# Carnitine palmitoyltransferase 1A (CPT1A), Bos taurus

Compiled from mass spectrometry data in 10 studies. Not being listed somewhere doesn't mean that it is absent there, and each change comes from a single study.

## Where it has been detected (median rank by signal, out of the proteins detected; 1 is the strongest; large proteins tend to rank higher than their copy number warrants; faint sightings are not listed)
• kidney [no. 270 of 5200 (1 study)]
• myoblasts [no. 600 of 4800 (1 study)]
• arcuate nucleus [no. 1400 of 4300 (1 study)]
• endometrial epithelial cells [no. 950 of 1700 (1 study)]
• rumen epithelium [no. 1600 of 3000 (1 study)]
• granulosa cells [no. 1900 of 4100 (1 study)]
• blastocyst [no. 1300 of 2000 (1 study)]
• MDBK cells (Bos taurus with Caprine alphaherpesvirus 1) [no. 1700 of 3100 (1 study)]
• MDBK cells [no. 1800 of 3100 (1 study)]
• testis [no. 3000 of 4400 (1 study)]

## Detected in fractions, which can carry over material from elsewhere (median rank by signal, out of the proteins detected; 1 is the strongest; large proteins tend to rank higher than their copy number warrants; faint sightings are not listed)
• liver, membranes [no. 220 of 1000 (1 study)]